## VIT_11s0016g01770, mitogen-activated protein kinase kinase, Vitis vinifera [D7TCL2]

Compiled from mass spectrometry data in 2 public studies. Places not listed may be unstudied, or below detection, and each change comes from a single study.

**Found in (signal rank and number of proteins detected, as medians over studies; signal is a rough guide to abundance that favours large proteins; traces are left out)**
• berry mesocarp: #590 of 1400 (1 study)
• leaf petiole: #1700 of 3900 (1 study)
• leaf petiole (Vitis vinifera with Grapevine red blotch virus): #1700 of 4000 (1 study)
• leaf (Vitis vinifera with Grapevine red blotch virus): #1500 of 2400 (1 study)
• young leaf (Vitis vinifera with Grapevine red blotch virus): #1600 of 2400 (1 study)

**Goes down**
• veraison vs pre-veraison [berry mesocarp of Niagara Rosada grapevine]: 5.4× (n=3)
• post-veraison vs pre-veraison [berry mesocarp of Niagara Rosada grapevine]: 4.9× (n=3)